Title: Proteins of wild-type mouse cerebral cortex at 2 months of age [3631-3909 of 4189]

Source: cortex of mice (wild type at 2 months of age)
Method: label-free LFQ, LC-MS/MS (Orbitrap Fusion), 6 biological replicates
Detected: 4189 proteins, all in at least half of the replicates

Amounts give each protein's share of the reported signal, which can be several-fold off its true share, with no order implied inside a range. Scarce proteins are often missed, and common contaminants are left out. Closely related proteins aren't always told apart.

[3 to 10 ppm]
symbol	accession	protein_name
5730455P16Rik	Q9CYI0	Protein Njmu-R1
Abhd3	Q91ZH7	Phospholipase ABHD3
Acp2	P24638	Lysosomal acid phosphatase
Adcy8	P97490	Adenylate cyclase type 8
Ado	Q6PDY2	2-aminoethanethiol dioxygenase
Agap1	Q8BXK8	Arf-GAP with GTPase, ANK repeat and PH domain-containing protein 1
Ankrd28	Q505D1	Serine/threonine-protein phosphatase 6 regulatory ankyrin repeat subunit A
Apba1	B2RUJ5	Amyloid-beta A4 precursor protein-binding family A member 1
Arf2	Q8BSL7	ADP-ribosylation factor 2
Armcx3	Q8BHS6	Armadillo repeat-containing X-linked protein 3
Atp2c1	Q80XR2	Calcium-transporting ATPase type 2C member 1
Bckdk	O55028	Branched-chain alpha-ketoacid dehydrogenase kinase
Bltp3b	A2RSJ4	Bridge-like lipid transfer protein family member 3B
Ca1	P13634	Carbonic anhydrase 1
Cab39l	Q9DB16	Calcium-binding protein 39-like
Cbl	P22682	E3 ubiquitin-protein ligase CBL
Ccdc90b	Q8C3X2	Coiled-coil domain-containing protein 90B, mitochondrial
Cdk18	Q04899	Cyclin-dependent kinase 18
Chid1	Q922Q9	Chitinase domain-containing protein 1
Clcn3	P51791	H(+)/Cl(-) exchange transporter 3
Clns1a	Q61189	Methylosome subunit pICln
Cntnap4	Q99P47	Contactin-associated protein-like 4
Coa6	Q8BGD8	Cytochrome c oxidase assembly factor 6 homolog
Commd10	Q8JZY2	COMM domain-containing protein 10
Commd2	Q8BXC6	COMM domain-containing protein 2
Commd4	Q9CQ02	COMM domain-containing protein 4
Coq8a	Q60936	Atypical kinase COQ8A, mitochondrial
Cpne7	Q0VE82	Copine-7
Csdc2	Q91YQ3	Cold shock domain-containing protein C2
Dnajc16	Q80TN4	DnaJ homolog subfamily C member 16
Dpp9	Q8BVG4	Dipeptidyl peptidase 9
Eif1b	Q9CXU9	Eukaryotic translation initiation factor 1b
Eif2b5	Q8CHW4	Translation initiation factor eIF2B subunit epsilon
F3	P20352	Tissue factor
Fam210a	Q8BGY7	Protein FAM210A
Fanci	Q8K368	Fanconi anemia group I protein homolog
Fbll1	Q80WS3	RNA 2'-O-methyltransferase FBLL1
Fbxo7	Q3U7U3	F-box only protein 7
Fdx2	Q9CPW2	Ferredoxin-2, mitochondrial
Fhit	O89106	Bis(5'-adenosyl)-triphosphatase
Fkbp15	Q6P9Q6	FK506-binding protein 15
Gabra4	Q9D6F4	Gamma-aminobutyric acid receptor subunit alpha-4
Gabrd	P22933	Gamma-aminobutyric acid receptor subunit delta
Gatad2b	Q8VHR5	Transcriptional repressor p66-beta
Gys1	Q9Z1E4	Glycogen [starch] synthase, muscle
Hdhd3	Q9CYW4	Haloacid dehalogenase-like hydrolase domain-containing protein 3
Hikeshi	Q9DD02	Protein Hikeshi
Hmbs	P22907	Porphobilinogen deaminase
Iah1	Q9DB29	Isoamyl acetate-hydrolyzing esterase 1 homolog
Ik	Q9Z1M8	Protein Red
Iqgap1	Q9JKF1	Ras GTPase-activating-like protein IQGAP1
Kcnab1	P63143	Voltage-gated potassium channel subunit beta-1
Kctd8	Q50H33	BTB/POZ domain-containing protein KCTD8
Kidins220	E9Q9B7	Kinase D-interacting substrate of 220 kDa
Kng1	O08677	Kininogen-1
Lzts3	A2AHG0	Leucine zipper putative tumor suppressor 3
Map4k4	P97820	Mitogen-activated protein kinase kinase kinase kinase 4
Mbd3	Q9Z2D8	Methyl-CpG-binding domain protein 3
Mcfd2	Q8K5B2	Multiple coagulation factor deficiency protein 2 homolog
Mettl26	Q9DCS2	Methyltransferase-like 26
Miga1	Q4QQM5	Mitoguardin 1
Mlip	Q5FW52	Muscular LMNA-interacting protein
Mmaa	Q8C7H1	Methylmalonic aciduria type A homolog, mitochondrial
Mrpl16	Q99N93	Large ribosomal subunit protein uL16m
Mrpl49	Q9CQ40	Large ribosomal subunit protein mL49
Mta1	Q8K4B0	Metastasis-associated protein MTA1
Naa35	Q6PHQ8	N-alpha-acetyltransferase 35, NatC auxiliary subunit
Nhp2	Q9CRB2	H/ACA ribonucleoprotein complex subunit 2
Nqo2	Q9JI75	Ribosyldihydronicotinamide dehydrogenase [quinone]
Nsdhl	Q9R1J0	Sterol-4-alpha-carboxylate 3-dehydrogenase, decarboxylating
Nsg2	P47759	Neuronal vesicle trafficking-associated protein 2
Nsmf	Q99NF2	NMDA receptor synaptonuclear signaling and neuronal migration factor
Nudt16	Q6P3D0	U8 snoRNA-decapping enzyme
Ophn1	Q99J31	Oligophrenin-1
Parva	Q3UF75	Parvin, alpha
Pbdc1	Q9D0B6	Protein PBDC1
Pcif1	P59114	mRNA (2'-O-methyladenosine-N(6)-)-methyltransferase
Pde8b	E9Q4S1	High affinity cAMP-specific and IBMX-insensitive 3',5'-cyclic phosphodiesterase 8B
Pgm2	Q7TSV4	Phosphopentomutase
Pigt	Q8BXQ2	GPI-anchor transamidase component PIGT
Pir	Q9D711	Pirin
Plppr3	Q7TPB0	Phospholipid phosphatase-related protein type 3
Polr2h	Q923G2	DNA-directed RNA polymerases I, II, and III subunit RPABC3
Prkaa1	Q5EG47	5'-AMP-activated protein kinase catalytic subunit alpha-1
Prkra	Q9WTX2	Interferon-inducible double-stranded RNA-dependent protein kinase activator A
Prmt3	Q922H1	Protein arginine N-methyltransferase 3
Prpf4	Q9DAW6	U4/U6 small nuclear ribonucleoprotein Prp4
Prr36	E9PV26	Proline rich 36
Ptprf	A2A8L5	Receptor-type tyrosine-protein phosphatase F
Ranbp6	Q8BIV3	Ran-binding protein 6
Rgs12	Q8CGE9	Regulator of G-protein signaling 12
Rhof	Q8BYP3	Rho-related GTP-binding protein RhoF
Rmnd5a	Q80YQ8	E3 ubiquitin-protein ligase RMND5A
Robo1	O89026	Roundabout homolog 1
Rpp14	J3QMX0	Hydroxyacyl-thioester dehydratase type 2
Sars2	Q9JJL8	Serine--tRNA ligase, mitochondrial
Scrn2	Q8VCA8	Secernin-2
Sdc3	Q64519	Syndecan-3
Sdhaf4	Q8BTE0	Succinate dehydrogenase assembly factor 4, mitochondrial
Sec61a1	P61620	Protein transport protein Sec61 subunit alpha isoform 1
Sec63	Q8VHE0	Translocation protein SEC63 homolog
Serpine2	Q07235	Glia-derived nexin
Sf3b4	Q8QZY9	Splicing factor 3B subunit 4
Shc3	Q61120	SHC-transforming protein 3
Sirt3	Q8R104	NAD-dependent protein deacetylase sirtuin-3
Slc39a12	Q5FWH7	Zinc transporter ZIP12
Slitrk1	Q810C1	SLIT and NTRK-like protein 1
Snx16	Q8C080	Sorting nexin-16
Srp14	P16254	Signal recognition particle 14 kDa protein
Sumo1	P63166	Small ubiquitin-related modifier 1
Supt16h	Q920B9	FACT complex subunit SPT16
Syt11	Q9R0N3	Synaptotagmin-11
Szt2	A2A9C3	KICSTOR complex protein SZT2
Tbc1d9b	Q5SVR0	TBC1 domain family member 9B
Tmem126a	Q9D8Y1	Transmembrane protein 126A
Tmem160	Q9D938	Transmembrane protein 160
Tmem201	A2A8U2	Transmembrane protein 201
Tp53bp1	P70399	TP53-binding protein 1
U2surp	Q6NV83	U2 snRNP-associated SURP motif-containing protein
Ube2f	Q9CY34	NEDD8-conjugating enzyme UBE2F
Ubr3	Q5U430	E3 ubiquitin-protein ligase UBR3
Uckl1	Q91YL3	Uridine-cytidine kinase-like 1
Usp19	Q3UJD6	Ubiquitin carboxyl-terminal hydrolase 19
Vipas39	Q8BGQ1	Spermatogenesis-defective protein 39 homolog
Vmp1	Q99KU0	Vacuole membrane protein 1
Wdr11	Q8K1X1	WD repeat-containing protein 11
Wdr91	Q7TMQ7	WD repeat-containing protein 91
Wnk1	P83741	Serine/threonine-protein kinase WNK1
Yif1b	Q9CX30	Protein YIF1B

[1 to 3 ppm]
symbol	accession	name
Aarsd1	Q3THG9	Alanyl-tRNA editing protein Aarsd1
Abhd17c/Abhd17a	Q8VCV1	Alpha/beta hydrolase domain-containing protein 17C
Abraxas2	Q3TCJ1	BRISC complex subunit Abraxas 2
Adgrl2	Q8JZZ7	Adhesion G protein-coupled receptor L2
Ampd3	O08739	AMP deaminase 3
Anapc1	P53995	Anaphase-promoting complex subunit 1
Arl6	O88848	ADP-ribosylation factor-like protein 6
Atg2b	Q80XK6	Autophagy-related protein 2 homolog B
Atg9a	Q68FE2	Autophagy-related protein 9A
Bcap29	Q61334	B-cell receptor-associated protein 29
Bsdc1	Q80Y55	BSD domain-containing protein 1
Camlg	P49070	Guided entry of tail-anchored proteins factor CAMLG
Casp3	P70677	Caspase-3
Cast	P51125	Calpastatin
Ccdc25	Q78PG9	Coiled-coil domain-containing protein 25
Ccdc28a	Q8CEI3	Coiled-coil domain containing 28A
Cdk5r1	P61809	Cyclin-dependent kinase 5 activator 1
Clcn6	O35454	H(+)/Cl(-) exchange transporter 6
Clpx	Q9JHS4	ATP-dependent clpX-like chaperone, mitochondrial
Col1a2	Q01149	Collagen alpha-2(I) chain
Cpne9	Q1RLL3	Copine-9
Csnk1d	Q9DC28	Casein kinase I isoform delta
Ctnnbl1	Q9CWL8	Beta-catenin-like protein 1
Cutc	Q9D8X1	Copper homeostasis protein cutC homolog
Dcun1d2	Q8BZJ7	DCN1-like protein 2
Ddx42	Q810A7	ATP-dependent RNA helicase DDX42
Dglucy	Q8BH86	D-glutamate cyclase, mitochondrial
Dhcr7	O88455	7-dehydrocholesterol reductase
Dhx30	Q99PU8	ATP-dependent RNA helicase DHX30
Diablo	Q9JIQ3	Diablo IAP-binding mitochondrial protein
Dkc1	Q9ESX5	H/ACA ribonucleoprotein complex subunit DKC1
Dnajb5	O89114	DnaJ homolog subfamily B member 5
Dock10	Q8BZN6	Dedicator of cytokinesis protein 10
Eefsec	Q9JHW4	Selenocysteine-specific elongation factor
Eml4	Q3UMY5	Echinoderm microtubule-associated protein-like 4
Eny2	Q9JIX0	Transcription and mRNA export factor ENY2
Esyt1	Q3U7R1	Extended synaptotagmin-1
Fam98a	Q3TJZ6	Protein FAM98A
Fgf1	P61148	Fibroblast growth factor 1
Fhl2	O70433	Four and a half LIM domains protein 2
Flii	Q9JJ28	Protein flightless-1 homolog
Foxk1	P42128	Forkhead box protein K1
Gar1	Q9CY66	H/ACA ribonucleoprotein complex subunit 1
Golt1b	Q9CR60	Vesicle transport protein GOT1B
Gosr2	O35166	Golgi SNAP receptor complex member 2
Gpt2	Q8BGT5	Alanine aminotransferase 2
Grik3	B1AS29	Glutamate receptor ionotropic, kainate 3
Hdac11	Q91WA3	Histone deacetylase 11
Hook1	Q8BIL5	Protein Hook homolog 1
Impdh1	P50096	Inosine-5'-monophosphate dehydrogenase 1
Inpp5j	P59644	Phosphatidylinositol 4,5-bisphosphate 5-phosphatase A
Ints3	Q7TPD0	Integrator complex subunit 3
Itch	Q8C863	E3 ubiquitin-protein ligase Itchy
Kazn	Q69ZS8	Kazrin
Kcmf1	Q80UY2	E3 ubiquitin-protein ligase KCMF1
Kcnj6	P48542	G protein-activated inward rectifier potassium channel 2
Klhl22	Q99JN2	Kelch-like protein 22
Lpcat1	Q3TFD2	Lysophosphatidylcholine acyltransferase 1
Lrrfip2	Q91WK0	Leucine-rich repeat flightless-interacting protein 2
Lypd1	Q8BLC3	Ly6/PLAUR domain-containing protein 1
Lyrm7	Q9DA03	Complex III assembly factor LYRM7
Mapk4	Q6P5G0	Mitogen-activated protein kinase 4
Mat1a	Q91X83	S-adenosylmethionine synthase isoform type-1
Mpv17	P19258	Mitochondrial inner membrane protein Mpv17
Mri1	Q9CQT1	Methylthioribose-1-phosphate isomerase
Mrpl10	Q3TBW2	Large ribosomal subunit protein uL10m
Mrpl27	Q99N92	Large ribosomal subunit protein bL27m
Mrpl39	Q9JKF7	Large ribosomal subunit protein mL39
Mrpl46	Q9EQI8	Large ribosomal subunit protein mL46
Mrpl53	Q9D1H8	Large ribosomal subunit protein mL53
Mrpl58	Q8R035	Large ribosomal subunit protein mL62
Mrps2	Q924T2	Small ribosomal subunit protein uS2m
Mrps23	Q8VE22	Small ribosomal subunit protein mS23
Mrps25	Q9D125	Small ribosomal subunit protein mS25
Mta2	Q9R190	Metastasis-associated protein MTA2
Mtif2	Q91YJ5	Translation initiation factor IF-2, mitochondrial
Mtmr6	Q8VE11	Phosphatidylinositol-3,5-bisphosphate 3-phosphatase MTMR6
Mtss2	Q6P9S0	Protein MTSS 2
Mturn	Q8CGA4	Maturin
Mvk	Q9R008	Mevalonate kinase
Myl9	Q9CQ19	Myosin regulatory light polypeptide 9
Nanp	Q9CPT3	N-acylneuraminate-9-phosphatase
Ndufaf7	Q9CWG8	Protein arginine methyltransferase NDUFAF7, mitochondrial
Nucb2	P81117	Nucleobindin-2
Nup98	Q6PFD9	Nuclear pore complex protein Nup98-Nup96
Ogfod1	Q3U0K8	Prolyl 3-hydroxylase OGFOD1
Osbp2	Q5QNQ6	Oxysterol-binding protein 2
Osgep	E9QMF4	N(6)-L-threonylcarbamoyladenine synthase
Ostf1	Q62422	Osteoclast-stimulating factor 1
P0C913	P0C913	Overexpressed in colon carcinoma 1 protein homolog
Pacsin3	Q99JB8	Protein kinase C and casein kinase II substrate protein 3
Paox	Q8C0L6	Peroxisomal N(1)-acetyl-spermine/spermidine oxidase
Pcnp	Q6P8I4	PEST proteolytic signal-containing nuclear protein
Phip	Q8VDD9	PH-interacting protein
Pigk	Q9CXY9	GPI-anchor transamidase
Plekha5	E9Q6H8	Pleckstrin homology domain containing, family A member 5
Plxdc2	Q9DC11	Plexin domain-containing protein 2
Prp4k	Q61136	Serine/threonine-protein kinase PRP4 homolog
Ptbp3	Q8BHD7	Polypyrimidine tract-binding protein 3
Qrsl1	Q9CZN8	Glutamyl-tRNA(Gln) amidotransferase subunit A, mitochondrial
Ramac	Q9CQY2	RNA guanine-N7 methyltransferase activating subunit
Rapgef1	Q3UGX8	CRK SH3-binding GNRP
Rasgef1a	E9Q1N6	
Rbfox1/Rbfox2	Q9JJ43	RNA binding protein fox-1 homolog 1
Retreg2	Q6NS82	Reticulophagy regulator 2
Rnf11	Q9QYK7	RING finger protein 11
Rnf141	Q99MB7	RING finger protein 141
Rprd1b	Q9CSU0	Regulation of nuclear pre-mRNA domain-containing protein 1B
Rtn4rl2	Q7M6Z0	Reticulon-4 receptor-like 2
Samhd1	Q60710	Deoxynucleoside triphosphate triphosphohydrolase SAMHD1
Sardh	Q99LB7	Sarcosine dehydrogenase, mitochondrial
Scfd2	Q8BTY8	Sec1 family domain-containing protein 2
Selenoi	Q80TA1	Ethanolaminephosphotransferase 1
Serpinb9	O08797	Leukocyte elastase inhibitor
Slc25a10	Q9QZD8	Mitochondrial dicarboxylate carrier
Slc26a4	Q9R155	Pendrin
Slc39a7	Q31125	Zinc transporter SLC39A7
Snx17	Q8BVL3	Sorting nexin-17
Spata13	Q5DU57	Spermatogenesis-associated protein 13
Sphkap	Q6NSW3	A-kinase anchor protein SPHKAP
Spred1	Q924S8	Sprouty-related, EVH1 domain-containing protein 1
Spryd7	Q3TFQ1	SPRY domain-containing protein 7
Sugp2	Q8CH09	SURP and G-patch domain-containing protein 2
Tiam1	Q60610	Rho guanine nucleotide exchange factor TIAM1
Tns3	Q5SSZ5	Tensin-3
Tpmt	O55060	Thiopurine S-methyltransferase
Traf3	Q60803	TNF receptor-associated factor 3
Trappc14	Q3UTZ3	Trafficking protein particle complex subunit 14
Trip12	G5E870	E3 ubiquitin-protein ligase TRIP12
Ttc39c	Q8VE09	Tetratricopeptide repeat protein 39C
Ttl	P38585	Tubulin--tyrosine ligase
Tubgcp2	Q921G8	Gamma-tubulin complex component 2
Tubgcp3	P58854	Gamma-tubulin complex component 3
Ube2g2	P60605	Ubiquitin-conjugating enzyme E2 G2
Ubqln4	Q99NB8	Ubiquilin-4
Uros	P51163	Uroporphyrinogen-III synthase
Vldlr	P98156	Very low-density lipoprotein receptor
Vps37b	Q8R0J7	Vacuolar protein sorting-associated protein 37B
Vps37c	Q8R105	Vacuolar protein sorting-associated protein 37C
Vps8	Q0P5W1	Vacuolar protein sorting-associated protein 8 homolog
Vwa1	Q8R2Z5	von Willebrand factor A domain-containing protein 1
Wbp11	Q923D5	WW domain-binding protein 11
Wipf2	Q6PEV3	WAS/WASL-interacting protein family member 2
Xpot	Q9CRT8	Exportin-T
Yes1	Q04736	Tyrosine-protein kinase Yes
Yjefn3	F6W8I0	YjeF N-terminal domain-containing protein 3
Yme1l1	O88967	ATP-dependent zinc metalloprotease YME1L1
Zc3h15	Q3TIV5	Zinc finger CCCH domain-containing protein 15
Zdhhc5	Q8VDZ4	Palmitoyltransferase ZDHHC5
Zranb2	Q9R020	Zinc finger Ran-binding domain-containing protein 2